# Homo sapiens B3GNT7 UDP-GlcNAc:betaGal beta-1,3-N-acetylglucosaminyltransferase 7

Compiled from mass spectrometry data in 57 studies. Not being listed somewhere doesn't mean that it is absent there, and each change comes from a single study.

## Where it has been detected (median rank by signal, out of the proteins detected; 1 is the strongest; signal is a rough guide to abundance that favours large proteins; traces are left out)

- nucleus pulposus — rank 250 of 830 (1 study)
- inner annulus fibrosus — rank 320 of 970 (1 study)
- NP/inner annulus fibrosus — rank 350 of 990 (1 study)
- outer annulus fibrosus — rank 590 of 1500 (1 study)
- amniotic fluid — rank 810 of 1800 (1 study)
- bronchoalveolar lavage fluid — rank 1500 of 4600 (1 study)
- tear fluid — rank 1300 of 2700 (4 studies, 590 to 2200)
- colon mucosa — rank 1900 of 4900 (1 study)
- colon — rank 1900 of 3100 (2 studies, 1100 to 2700)
- rectal cancer — rank 2300 of 4000 (1 study)
- iPSC-derived cardiomyocytes — rank 3400 of 8500 (2 studies, 1800 to 4900)
- colorectal tumor — rank 3900 of 10000 (1 study)
- articular chondrocytes — rank 3400 of 7200 (1 study)
- colon goblet cells — rank 3300 of 6800 (1 study)
- carotid atherosclerotic plaque — rank 2700 of 4400 (1 study)
- embryonic stem cells — rank 3600 of 7100 (2 studies, 2800 to 4300)
- lung — rank 4100 of 8800 (1 study)
- exocrine pancreas parenchyma — rank 3500 of 5900 (1 study)
- NCI-H660 cells — rank 4500 of 9500 (1 study)
- induced pluripotent stem cells — rank 4100 of 7700 (8 studies, middle half 3200 to 4700)
- MV4-11 cells — rank 4400 of 8100 (2 studies, 3200 to 5500)
- PANC-1 cells — rank 4900 of 8500 (2 studies)
- KM12C cells — rank 4400 of 6800 (1 study)
- jejunal enterocytes — rank 4300 of 6200 (1 study)
- transplanted colon organoids — rank 4500 of 6700 (1 study)
- embryoid bodies — rank 5400 of 9500 (1 study)
- trophectoderm-like cells — rank 5900 of 8600 (1 study)

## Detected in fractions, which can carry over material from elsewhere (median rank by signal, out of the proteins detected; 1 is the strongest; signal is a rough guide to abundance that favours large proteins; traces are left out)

- PANC-1 cells, culture medium — rank 200 of 1400 (2 studies, 180 to 220)
- nasal epithelial cells, mucus — rank 400 of 4000 (1 study)
- bronchial epithelial cells, mucus — rank 450 of 4000 (1 study)
- Man-13 embryonic stem cells, culture medium — rank 450 of 2300 (1 study)

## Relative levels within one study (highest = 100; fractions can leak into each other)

- HCC2157 cells 100, SUM185PE cells 65, HCC1937 cells 48, MDA-MB-468 cells 47, down to BT-549 cells 35
- induced pluripotent stem cells 100
- NCI-H1975 cells culture medium 100, NCI-H1437 cells culture medium 51

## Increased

- IFN-beta deltaS13 10x vs mock [human A549 lung epithelial cells carrying an ISG15-promoter Renilla reporter (AIR cells)]: 2x (n=3)
- nsp15 H235A EndoU mutant vs wild-type SARS-CoV-2 (72 h) [human stem cell-derived lung alveolar type II epithelial cells]: 1.6x (n=3)
- nsp15 K290A EndoU mutant vs wild-type SARS-CoV-2 (72 h) [human stem cell-derived lung alveolar type II epithelial cells]: 2.2x (n=3)
- about 31-33 weeks vs about 20 weeks of gestation [albumin-depleted amniotic fluid from pregnant women]: 1.9x (n=7)
- about 31-33 weeks vs about 26 weeks of gestation [albumin-depleted amniotic fluid from pregnant women]: 1.4x (n=7)
- apical-out suspension culture vs Matrigel culture, both in differentiation medium for 6 days [human jejunal enteroids derived from adult stem cells]: 6.3x (n=4)
- EZH2 inhibitor vs DMSO [human OCI-Ly8 diffuse large B cell lymphoma cells]: 1.8x (n=4)
- DOT1L inhibitor plus EZH2 inhibitor vs DMSO [human OCI-Ly8 diffuse large B cell lymphoma cells]: 2.6x (n=4)
- signet ring carcinoma cells vs non-cancerous epithelial cells [laser-microdissected cells from formalin-fixed prostate tissue of a patient with signet ring cell carcinoma]: quantified only in signet ring cells (n=3)
- JNJ-64619178 plus indisulam (96 h) vs DMSO [human PSN1 pancreatic cancer cells]: 2.2x (n=8)

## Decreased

- riboflavin-deficient vs 1 µM riboflavin medium, 144 h [human A375 melanoma cells]: quantified only in riboflavin 144 h (n=5)
- colorectal cancer tumor vs adjacent normal tissue [colon tissue from colorectal cancer patients]: 1.8x (n=45)
- cortical organoids (IDMA medium) vs undifferentiated iPSCs [10-week cortical organoids differentiated from human induced pluripotent stem cells vs human induced pluripotent stem cells (UCLiOO017-A-1 line)]: quantified only in iPSC (n=3)
- induced hepatocytes vs iPSCs, both control [induced hepatocytes differentiated from human iPSCs in culture vs human induced pluripotent stem cells]: quantified only in iPSC control (n=5)
- Ngn2-induced neurons (18 days) vs hiPSCs [human hiPSC-derived Ngn2-induced neurons vs human hiPSCs]: 9.2x (n=2)
- day 7 of neuronal induction vs undifferentiated iPSCs [human iPSC-derived cells carrying doxycycline-inducible NGN2, cultured feeder-free]: quantified only in iPSC (n=3)
- day 14 of neuronal induction vs undifferentiated iPSCs [human iPSC-derived cells carrying doxycycline-inducible NGN2, cultured feeder-free]: quantified only in iPSC (n=3)
- iPSC-derived endothelial cells (day 21) vs undifferentiated iPSCs [human iPSC-derived endothelial cells vs human induced pluripotent stem cells]: quantified only in iPSC (n=3)
- day 7 of neuronal differentiation vs undifferentiated iPSCs [human KOLF2.1J iPSCs differentiated into neurons in culture]: quantified only in day 0 (n=5)
- day 10 of neuronal differentiation vs undifferentiated iPSCs [human KOLF2.1J iPSCs differentiated into neurons in culture]: quantified only in day 0 (n=5)
- day 14 of neuronal differentiation vs undifferentiated iPSCs [human KOLF2.1J iPSCs differentiated into neurons in culture]: quantified only in day 0 (n=5)
- day 21 of neuronal differentiation vs undifferentiated iPSCs [human KOLF2.1J iPSCs differentiated into neurons in culture]: quantified only in day 0 (n=5)
- day 28 of neuronal differentiation vs undifferentiated iPSCs [human KOLF2.1J iPSCs differentiated into neurons in culture]: quantified only in day 0 (n=5)
- squamous cell carcinoma vs adenocarcinoma [early-stage non-small cell lung cancer tumours]: 1.3x (n=32)
- vvDD-IL15 vaccinia virus infection vs mock [human PANC-1 pancreatic carcinoma cells]: 1.4x (n=4)
- vvDD-IL2 vaccinia virus infection vs mock [human PANC-1 pancreatic carcinoma cells]: 1.6x (n=4)
- RMC-7977 (24 h) vs DMSO [human PANC-1 pancreatic cancer cells]: 1.7x (n=3)
- RMC-7977 (168 h) vs DMSO [human PANC-1 pancreatic cancer cells]: 2.5x (n=3)
- DYRK1A inhibitor SM13797 (12 h) vs DMSO [human THP-1 cells]: 1.7x (n=3)
- DYRK1A inhibitor SM13797 (24 h) vs DMSO [human THP-1 cells]: 2.2x (n=3)
- 2% DMSO vs N2B27 medium without DMSO [human naive pluripotent stem cells differentiated in 2D culture toward trophectoderm]: 2.1x

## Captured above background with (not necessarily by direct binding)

- nanoparticle set B enrichment vs no nanoparticles [human cerebrospinal fluid peptides in the flow-through of mixed-mode anion exchange glycopeptide enrichment]: quantified only in Nanoparticle B (n=2)
- Ac4GalNAz-labelled pull-down vs vehicle (DMSO) pull-down [streptavidin pull-downs of newly synthesized extracellular matrix proteins from human NCI-H358 lung carcinoma cells grown in decellularized rat lung scaffolds]: quantified only in scaffold Ac4GalNAz (n=3)
- Ac4GalNAz-labelled pull-down vs vehicle (DMSO) pull-down [streptavidin pull-downs of newly synthesized extracellular matrix proteins from human NCI-H358 lung carcinoma cell tumoroids]: quantified only in tumoroid Ac4GalNAz (n=4)

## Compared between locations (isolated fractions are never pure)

- HUVECs vs iPSCs [Homo sapiens]: quantified only in iPSC (n=3)